== VILL – Villin like, Sus scrofa ==

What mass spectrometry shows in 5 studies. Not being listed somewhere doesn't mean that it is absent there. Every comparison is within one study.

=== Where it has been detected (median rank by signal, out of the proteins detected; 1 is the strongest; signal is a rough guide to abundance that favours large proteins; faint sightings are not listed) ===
- stomach pylorus; no. 1200 of 3000 (1 study)
- distal colon; no. 1400 of 3200 (1 study)
- anterior pituitary cells; no. 2100 of 6400 (1 study)
- cecum; no. 2300 of 3500 (1 study)
- lung; no. 3900 of 6100 (1 study)
- pancreas; no. 4500 of 6900 (1 study)
- pancreatic ductal organoids; no. 5100 of 8300 (1 study)

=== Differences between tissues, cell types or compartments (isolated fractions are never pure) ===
- jejunum vs proximal colon, in gastrointestinal mucus of adult pig: 1.5× lower (n=3)